Proteins bound to the endogenous lin-41 mRNA in UV-crosslinked Caenorhabditis elegans young adults

Wild-type N2 young adult worms were UV-crosslinked at 254 nm, and the endogenous lin-41 transcript was captured from whole-worm lysates with biotinylated DNA probes complementary to it. The control applied gfp-directed probes to N2 lysate, where they have no target. lin-41 encodes a TRIM-NHL RNA-binding protein and is a classic target of the let-7 microRNA.

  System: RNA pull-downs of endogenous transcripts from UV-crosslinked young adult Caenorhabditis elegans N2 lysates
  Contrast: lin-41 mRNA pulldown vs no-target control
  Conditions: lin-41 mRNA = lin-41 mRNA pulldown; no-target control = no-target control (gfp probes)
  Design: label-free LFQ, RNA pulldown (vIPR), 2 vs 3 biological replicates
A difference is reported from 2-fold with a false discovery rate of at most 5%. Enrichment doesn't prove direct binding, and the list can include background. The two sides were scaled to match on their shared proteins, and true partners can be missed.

Of 102 proteins tested, 3 were enriched.

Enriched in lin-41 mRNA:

| Gene name | Protein name | Fold | Same direction in |
| --- | --- | --- | --- |
| cey-3 | CSD domain-containing protein | 14-fold | 2/2 |
| cey-2 | CSD domain-containing protein | 9.3-fold | 2/2 |
| tiar-1 | Cytotoxic granule-associated RNA binding protein tiar-1 | 4.3-fold | 2/2 |

The enriched proteins, the Y-box proteins CEY-2 and CEY-3 and TIAR-1, are broadly acting germline RNA-binding proteins that are also recovered with other germline transcripts, rather than binders specific to lin-41.